Aaas, Aladin, Rattus norvegicus

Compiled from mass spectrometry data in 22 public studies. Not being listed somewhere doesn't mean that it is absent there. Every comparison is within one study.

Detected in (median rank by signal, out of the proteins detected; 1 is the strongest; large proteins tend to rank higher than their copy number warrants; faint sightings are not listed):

R28 cells	rank 1100 of 4200 (1 study)
INS-1E cells	rank 2200 of 10000 (1 study)
astrocytes	rank 1400 of 3700 (1 study)
heart primordium	rank 2200 of 7200 (1 study)
spinal cord	rank 2200 of 6700 (2 studies, 1000 to 3300)
primitive heart tube	rank 2300 of 7100 (1 study)
RCS cells	rank 2000 of 3400 (1 study)
PC12 cells	rank 2100 of 3600 (1 study)
prostate	rank 2400 of 3900 (1 study)
INS-1 cells	rank 2800 of 5000 (1 study)
bone marrow mesenchymal stromal cells	rank 3500 of 7300 (1 study)
Sertoli cells	rank 2800 of 4400 (1 study)
NR8383 cells	rank 3300 of 6000 (1 study)
cultured neuronal cells	rank 3500 of 6300 (1 study)
submandibular gland	rank 3000 of 4700 (1 study)
atrial cardiomyocytes	rank 3000 of 4400 (1 study)
cardiomyocytes	rank 3700 of 5500 (1 study)
neurointermediate lobe of pituitary	rank 4700 of 7800 (1 study)
hippocampus	rank 5200 of 8000 (3 studies, 2500 to 5300)

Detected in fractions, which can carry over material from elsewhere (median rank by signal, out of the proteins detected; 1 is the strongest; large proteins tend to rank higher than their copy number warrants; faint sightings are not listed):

INS-1E cells, nucleus	rank 360 of 9300 (1 study)
INS-1E cells, membranes	rank 1600 of 9300 (1 study)

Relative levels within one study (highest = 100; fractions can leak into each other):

fractions of INS-1E cells: nucleus 100, membranes 10, whole 7, cytoplasm 1

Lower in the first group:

angiotumoroid (tumor cells plus microvascular fragments) vs tumor cell spheroid [angiotumoroids of primary rat breast tumor cells co-cultured with adipose-derived microvascular fragments in low-attachment culture vs spheroids of primary rat breast tumor cells grown in low-attachment culture]: 2.1× (n=4)

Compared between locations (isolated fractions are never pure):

cytoplasm vs total lysate [Rattus norvegicus INS-1E cells]: 24× lower (n=3)
nucleus vs total lysate [Rattus norvegicus INS-1E cells]: 13× higher (n=3)